## Probable glutathione S-transferase GSTF2 (GSTF2), Oryza sativa

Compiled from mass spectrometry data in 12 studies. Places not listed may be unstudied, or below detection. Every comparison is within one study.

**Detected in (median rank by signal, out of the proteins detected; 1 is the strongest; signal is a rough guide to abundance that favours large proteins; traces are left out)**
- seed; no. 140 of 6000 (1 study)
- shoot (Oryza sativa with Rhizoctonia solani); no. 130 of 4300 (1 study)
- leaf; no. 160 of 4500 (8 studies, middle half 110 to 550)
- shoot; no. 160 of 4300 (1 study)
- seedling; no. 200 of 4200 (1 study)
- anther; no. 180 of 1700 (1 study)
- cultured cells; no. 250 of 1900 (1 study)
- leaf (Oryza sativa with Schizotetranychus oryzae); no. 150 of 510 (1 study)
- leaf (Oryza sativa with Magnaporthe oryzae); no. 530 of 2300 (1 study)

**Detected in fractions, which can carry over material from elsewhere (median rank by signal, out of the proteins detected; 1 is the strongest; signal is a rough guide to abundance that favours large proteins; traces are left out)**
- shoot, extracellular vesicles; no. 530 of 3900 (1 study)
- shoot, extracellular vesicles (Oryza sativa with Rhizoctonia solani); no. 580 of 3300 (1 study)

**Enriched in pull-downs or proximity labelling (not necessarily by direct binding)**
- pull-down from GPX1-overexpressing line vs wild type — pull-downs from native extracts of 2-week-old rice seedlings — 3.2× (n=3)